== SLC34A2 (sodium-dependent phosphate transport protein 2B isoform X1), Sus scrofa [XP_005666619.2] ==

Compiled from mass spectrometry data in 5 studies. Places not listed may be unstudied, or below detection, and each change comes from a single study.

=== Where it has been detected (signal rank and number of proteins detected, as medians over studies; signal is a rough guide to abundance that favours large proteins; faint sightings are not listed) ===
lung; no. 380 of 4200 (2 studies, 97 to 670)
lung upper lobe; no. 720 of 2900 (1 study)
lung lower lobe; no. 870 of 3200 (1 study)
airway leukocytes; no. 1200 of 2400 (1 study)
lung; no. 2300 of 4600 (1 study)

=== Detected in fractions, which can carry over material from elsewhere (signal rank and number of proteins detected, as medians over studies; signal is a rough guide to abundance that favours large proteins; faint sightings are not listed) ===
milk, extracellular vesicles; no. 7 of 280 (1 study)